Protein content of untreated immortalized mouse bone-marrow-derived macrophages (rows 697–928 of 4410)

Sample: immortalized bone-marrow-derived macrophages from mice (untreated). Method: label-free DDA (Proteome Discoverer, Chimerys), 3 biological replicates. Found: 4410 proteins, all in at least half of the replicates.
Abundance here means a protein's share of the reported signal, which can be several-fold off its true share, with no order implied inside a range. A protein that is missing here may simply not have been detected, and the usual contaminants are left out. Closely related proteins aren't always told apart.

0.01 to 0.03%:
gene_name,accession,description
Abcf1,Q6P542,ATP-binding cassette sub-family F member 1
Abcf2,Q99LE6,ATP-binding cassette sub-family F member 2
Acaca,Q5SWU9,Acetyl-CoA carboxylase 1
Acadl,P51174,"Long-chain specific acyl-CoA dehydrogenase, mitochondrial"
Acin1,Q9JIX8,Apoptotic chromatin condensation inducer in the nucleus
Aco1,P28271,Cytoplasmic aconitate hydratase
Acot7,Q91V12,Cytosolic acyl coenzyme A thioester hydrolase
Actr1a,P61164,Alpha-centractin
Aftph,Q80WT5,Aftiphilin
Ahcyl1,Q80SW1,S-adenosylhomocysteine hydrolase-like protein 1
Akr1c13,Q8VC28,Aldo-keto reductase family 1 member C13
Alyref,O08583,THO complex subunit 4
Ankfy1,Q810B6,Rabankyrin-5
Ap1b1,O35643,AP-1 complex subunit beta-1
Ap2a1,P17426,AP-2 complex subunit alpha-1
Ap3b1,Q9Z1T1,AP-3 complex subunit beta-1
Arhgef2,Q60875,Rho guanine nucleotide exchange factor 2
Arpc5,Q9CPW4,Actin-related protein 2/3 complex subunit 5
Asah1,Q9WV54,Acid ceramidase
Atp5f1d,Q9D3D9,"ATP synthase F(1) complex subunit delta, mitochondrial"
Atp5pf,P97450,"ATP synthase peripheral stalk subunit F6, mitochondrial"
Atp6v1e1,P50518,V-type proton ATPase subunit E 1
Atp6v1h,Q8BVE3,V-type proton ATPase subunit H
Bax,Q07813,Apoptosis regulator BAX
Bclaf1,Q8K019,Bcl-2-associated transcription factor 1
Blmh,Q8R016,Bleomycin hydrolase
Bola2,Q8BGS2,BolA-like protein 2
Bop1,P97452,Ribosome biogenesis protein BOP1
Bub3,Q9WVA3,Mitotic checkpoint protein BUB3
Bzw2,Q91VK1,eIF5-mimic protein 1
Calu,O35887,Calumenin
Camk1,Q91YS8,Calcium/calmodulin-dependent protein kinase type 1
Cars1,Q9ER72,"Cysteine--tRNA ligase, cytoplasmic"
Ccdc22,Q9JIG7,Coiled-coil domain-containing protein 22
Chmp4b,Q9D8B3,Charged multivesicular body protein 4b
Chordc1,Q9D1P4,Cysteine and histidine-rich domain-containing protein 1
Clip1,Q922J3,CAP-Gly domain-containing linker protein 1
Cnot1,Q6ZQ08,CCR4-NOT transcription complex subunit 1
Cnpy2,Q9QXT0,Protein canopy homolog 2
Cope,O89079,Coatomer subunit epsilon
Csk,P41241,Tyrosine-protein kinase CSK
Csnk2a1,Q60737,Casein kinase II subunit alpha
Ctps1,P70698,CTP synthase 1
Ctsc,P97821,Dipeptidyl peptidase 1
Cul4b,A2A432,Cullin-4B
Cul5,Q9D5V5,Cullin-5
Cyb5a,P56395,Cytochrome b5
Dbnl,Q62418,Drebrin-like protein
Dcps,Q9DAR7,m7GpppX diphosphatase
Ddx27,Q921N6,Probable ATP-dependent RNA helicase DDX27
Ddx6,P54823,Probable ATP-dependent RNA helicase DDX6
Dek,Q7TNV0,Protein DEK
Dhfr,P00375,Dihydrofolate reductase
Dlst,Q9D2G2,"Dihydrolipoyllysine-residue succinyltransferase component of 2-oxoglutarate dehydrogenase complex, mitochondrial"
Dnaja2,Q9QYJ0,DnaJ homolog subfamily A member 2
Dnajc7,Q9QYI3,DnaJ homolog subfamily C member 7
Dnajc8,Q6NZB0,DnaJ homolog subfamily C member 8
Dnmt1,P13864,DNA (cytosine-5)-methyltransferase 1
Dock2,Q8C3J5,Dedicator of cytokinesis protein 2
Dync1i2,O88487,Cytoplasmic dynein 1 intermediate chain 2
Dynll2,Q9D0M5,"Dynein light chain 2, cytoplasmic"
Ebna1bp2,Q9D903,Probable rRNA-processing protein EBP2
Ecpas,Q6PDI5,Proteasome adapter and scaffold protein ECM29
Eif3m,Q99JX4,Eukaryotic translation initiation factor 3 subunit M
Eif5,P59325,Eukaryotic translation initiation factor 5
Eloc,P83940,Elongin-C
Elp1,Q7TT37,Elongator complex protein 1
Erap1,Q9EQH2,Endoplasmic reticulum aminopeptidase 1
Ewsr1,Q61545,RNA-binding protein EWS
Fabp4,P04117,"Fatty acid-binding protein, adipocyte"
Fau,P62862,Ubiquitin-like FUBI-ribosomal protein eS30 fusion protein
Fcer1g,P20491,High affinity immunoglobulin epsilon receptor subunit gamma
Fhl3,Q9R059,Four and a half LIM domains protein 3
Fmnl1,Q9JL26,Formin-like protein 1
Ftl1,P29391,Ferritin light chain 1
Fxr1,Q61584,RNA-binding protein FXR1
Get3,O54984,ATPase GET3
Gfm1,Q8K0D5,"Elongation factor G, mitochondrial"
Gnb2,P62880,Guanine nucleotide-binding protein G(I)/G(S)/G(T) subunit beta-2
Gnl3,Q8CI11,Guanine nucleotide-binding protein-like 3
Grhpr,Q91Z53,Glyoxylate reductase/hydroxypyruvate reductase
Gstm1,P10649,Glutathione S-transferase Mu 1
Hadha,Q8BMS1,"Trifunctional enzyme subunit alpha, mitochondrial"
Hexa,P29416,Beta-hexosaminidase subunit alpha
Hk1,P17710,Hexokinase-1
Hmga1,P17095,High mobility group protein HMG-I/HMG-Y
Hnrnph1,O35737,Heterogeneous nuclear ribonucleoprotein H
Hnrnpul2,Q00PI9,Heterogeneous nuclear ribonucleoprotein U-like protein 2
Hsd17b10,O08756,3-hydroxyacyl-CoA dehydrogenase type-2
Hspa1b,P17879,Heat shock 70 kDa protein 1B
Hspbp1,Q99P31,Hsp70-binding protein 1
Igf2bp3,Q9CPN8,Insulin-like growth factor 2 mRNA-binding protein 3
Ilf3,Q9Z1X4,Interleukin enhancer-binding factor 3
Impa1,O55023,Inositol monophosphatase 1
Inppl1,Q6P549,"Phosphatidylinositol 3,4,5-trisphosphate 5-phosphatase 2"
Ints11,Q9CWS4,Integrator complex subunit 11
Isyna1,Q9JHU9,Inositol-3-phosphate synthase 1
Itgam,P05555,Integrin alpha-M
Itgb1,P09055,Integrin beta-1
Lamp1,P11438,Lysosome-associated membrane glycoprotein 1
Lgmn,O89017,Legumain
Lig1,P37913,DNA ligase 1
Lonp1,Q8CGK3,"Lon protease homolog, mitochondrial"
Lpxn,Q99N69,Leupaxin
Lrpap1,P55302,Alpha-2-macroglobulin receptor-associated protein
Lrrc47,Q505F5,Leucine-rich repeat-containing protein 47
Lrrfip1,Q3UZ39,Leucine-rich repeat flightless-interacting protein 1
Luc7l,Q9CYI4,Putative RNA-binding protein Luc7-like 1
Luc7l3,Q5SUF2,Luc7-like protein 3
M6pr,P24668,Cation-dependent mannose-6-phosphate receptor
Macroh2a1,Q9QZQ8,Core histone macro-H2A.1
Mapk1,P63085,Mitogen-activated protein kinase 1
Mcm5,P49718,DNA replication licensing factor MCM5
Mri1,Q9CQT1,Methylthioribose-1-phosphate isomerase
Mtpn,P62774,Myotrophin
Myo1c,Q9WTI7,Unconventional myosin-Ic
Myo1g,Q5SUA5,Unconventional myosin-Ig
Naa50,Q6PGB6,N-alpha-acetyltransferase 50
Nans,Q99J77,N-acetylneuraminate-9-phosphate synthase
Nap1l4,Q78ZA7,Nucleosome assembly protein 1-like 4
Nat10,Q8K224,RNA cytidine acetyltransferase
Ncf4,P97369,Neutrophil cytosol factor 4
Ndufs1,Q91VD9,"NADH-ubiquinone oxidoreductase 75 kDa subunit, mitochondrial"
Nedd8,P29595,Ubiquitin-like protein NEDD8
Nes,Q6P5H2,Nestin
Nherf1,P70441,Na(+)/H(+) exchange regulatory cofactor NHE-RF1
Niban1,Q3UW53,Protein Niban 1
Nop2,Q922K7,28S rRNA (cytosine-C(5))-methyltransferase
Nrdc,Q8BHG1,Nardilysin
Nucb1,Q02819,Nucleobindin-1
Nudt5,Q9JKX6,ADP-sugar pyrophosphatase
Nup155,Q99P88,Nuclear pore complex protein Nup155
Nup160,Q9Z0W3,Nuclear pore complex protein Nup160
Nup214,Q80U93,Nuclear pore complex protein Nup214
Nup98,Q6PFD9,Nuclear pore complex protein Nup98-Nup96
Oas3,Q8VI93,2'-5'-oligoadenylate synthase 3
Ogdh,Q60597,2-oxoglutarate dehydrogenase complex component E1
Ostf1,Q62422,Osteoclast-stimulating factor 1
Oxct1,Q9D0K2,"Succinyl-CoA:3-ketoacid coenzyme A transferase 1, mitochondrial"
Pbdc1,Q9D0B6,Protein PBDC1
Pcnp,Q6P8I4,PEST proteolytic signal-containing nuclear protein
Pdap1,Q3UHX2,28 kDa heat- and acid-stable phosphoprotein
Pdha1,P35486,"Pyruvate dehydrogenase E1 component subunit alpha, somatic form, mitochondrial"
Pdhb,Q9D051,"Pyruvate dehydrogenase E1 component subunit beta, mitochondrial"
Pdlim5,Q8CI51,PDZ and LIM domain protein 5
Pepd,Q11136,Xaa-Pro dipeptidase
Pik3c3,Q6PF93,Phosphatidylinositol 3-kinase catalytic subunit type 3
Pitpna,P53810,Phosphatidylinositol transfer protein alpha isoform
Pla2g15,Q8VEB4,Lysosomal phospholipase A and acyltransferase
Pld4,Q8BG07,5'-3' exonuclease PLD4
Plekho2,Q8K124,Pleckstrin homology domain-containing family O member 2
Pmm2,Q9Z2M7,Phosphomannomutase 2
Ppat,Q8CIH9,Amidophosphoribosyltransferase
Ppm1g,Q61074,Protein phosphatase 1G
Ppp1r7,Q3UM45,Protein phosphatase 1 regulatory subunit 7
Ppp5c,Q60676,Serine/threonine-protein phosphatase 5
Prkaca,P05132,cAMP-dependent protein kinase catalytic subunit alpha
Psma2,P49722,Proteasome subunit alpha type-2
Psmb3,Q9R1P1,Proteasome subunit beta type-3
Psmb8,P28063,Proteasome subunit beta type-8
Psmd14,O35593,26S proteasome non-ATPase regulatory subunit 14
Psmd5,Q8BJY1,26S proteasome non-ATPase regulatory subunit 5
Ptbp3,Q8BHD7,Polypyrimidine tract-binding protein 3
Ptges3,Q9R0Q7,Prostaglandin E synthase 3
Ptk2b,Q9QVP9,Protein-tyrosine kinase 2-beta
Ptprc,P06800,Receptor-type tyrosine-protein phosphatase C
Pycard,Q9EPB4,Apoptosis-associated speck-like protein containing a CARD
Q9D937,Q9D937,Uncharacterized protein C11orf98 homolog
Rab5c,P35278,Ras-related protein Rab-5C
Raly,Q64012,RNA-binding protein Raly
Rap1gds1,E9Q912,Rap1 GTPase-GDP dissociation stimulator 1
Rap2b,P61226,Ras-related protein Rap-2b
Rbbp4,Q60972,Histone-binding protein RBBP4
Rbm14,Q8C2Q3,RNA-binding protein 14
Rbm39,Q8VH51,RNA-binding protein 39
Rbpj,P31266,Recombining binding protein suppressor of hairless
Rigi,Q6Q899,Antiviral innate immune response receptor RIG-I
Rnmt,Q9D0L8,mRNA cap guanine-N(7) methyltransferase
Rock2,P70336,Rho-associated protein kinase 2
Rpa1,Q8VEE4,Replication protein A 70 kDa DNA-binding subunit
Rpl19,P84099,Large ribosomal subunit protein eL19
Rpl22l1,Q9D7S7,Ribosomal protein eL22-like 1
Rpl23,P62830,Large ribosomal subunit protein uL14
Rragc,Q99K70,Ras-related GTP-binding protein C
Rsl1d1,Q8BVY0,Ribosomal L1 domain-containing protein 1
Rtn4,Q99P72,Reticulon-4
RTRAF,Q9CQE8,"RNA transcription, translation and transport factor protein"
Sae1,Q9R1T2,SUMO-activating enzyme subunit 1
Scp2,P32020,Sterol carrier protein 2
Scpep1,Q920A5,Retinoid-inducible serine carboxypeptidase
Septin7,O55131,Septin-7
Shmt1,P50431,"Serine hydroxymethyltransferase, cytosolic"
Shtn1,Q8K2Q9,Shootin-1
Slc3a2,P10852,Amino acid transporter heavy chain SLC3A2
Slk,O54988,STE20-like serine/threonine-protein kinase
Smc1a,Q9CU62,Structural maintenance of chromosomes protein 1A
Smu1,Q3UKJ7,WD40 repeat-containing protein SMU1
Snrpd3,P62320,Small nuclear ribonucleoprotein Sm D3
Snx12,O70493,Sorting nexin-12
Snx6,Q6P8X1,Sorting nexin-6
Sod2,P09671,"Superoxide dismutase [Mn], mitochondrial"
Sord,Q64442,Sorbitol dehydrogenase
Srp68,Q8BMA6,Signal recognition particle subunit SRP68
Srsf10,Q9R0U0,Serine/arginine-rich splicing factor 10
Srsf6,Q3TWW8,Serine/arginine-rich splicing factor 6
Srsf7,Q8BL97,Serine/arginine-rich splicing factor 7
Stap1,Q9JM90,Signal-transducing adaptor protein 1
Stxbp2,Q64324,Syntaxin-binding protein 2
Sub1,P11031,Activated RNA polymerase II transcriptional coactivator p15
Suclg2,Q9Z2I8,"Succinate--CoA ligase [GDP-forming] subunit beta, mitochondrial"
Sugt1,Q9CX34,Protein SGT1 homolog
Swap70,Q6A028,Switch-associated protein 70
Tcea1,P10711,Transcription elongation factor A protein 1
Tcerg1,Q8CGF7,Transcription elongation regulator 1
Tmod3,Q9JHJ0,Tropomodulin-3
Tpd52,Q62393,Tumor protein D52
Tra2b,P62996,Transformer-2 protein homolog beta
Twf1,Q91YR1,Twinfilin-1
U2surp,Q6NV83,U2 snRNP-associated SURP motif-containing protein
Uba2,Q9Z1F9,SUMO-activating enzyme subunit 2
Uba6,Q8C7R4,Ubiquitin-like modifier-activating enzyme 6
Ube2n,P61089,Ubiquitin-conjugating enzyme E2 N
Uchl3,Q9JKB1,Ubiquitin carboxyl-terminal hydrolase isozyme L3
Uchl5,Q9WUP7,Ubiquitin carboxyl-terminal hydrolase isozyme L5
Usp7,Q6A4J8,Ubiquitin carboxyl-terminal hydrolase 7
Vcl,Q64727,Vinculin
Vps13c,Q8BX70,Intermembrane lipid transfer protein VPS13C
Vps29,Q9QZ88,Vacuolar protein sorting-associated protein 29
Vps4b,P46467,Vacuolar protein sorting-associated protein 4B
Vwa5a,Q99KC8,von Willebrand factor A domain-containing protein 5A
Wdr12,Q9JJA4,Ribosome biogenesis protein WDR12
Xrn2,Q9DBR1,5'-3' exoribonuclease 2